## SMC3 (Structural maintenance of chromosomes protein) in Chlorocebus sabaeus

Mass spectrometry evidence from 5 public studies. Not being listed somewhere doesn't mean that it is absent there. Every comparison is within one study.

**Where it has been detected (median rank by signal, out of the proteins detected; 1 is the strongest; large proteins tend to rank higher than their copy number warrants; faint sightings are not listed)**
- Vero E6 cells | no. 160 of 5100 (2 studies, 49 to 280)
- Vero E6 cells (Chlorocebus sabaeus with Severe acute respiratory syndrome coronavirus 2) | no. 470 of 4300 (4 studies, 78 to 720)
- COS-7 cells | no. 1200 of 7900 (1 study)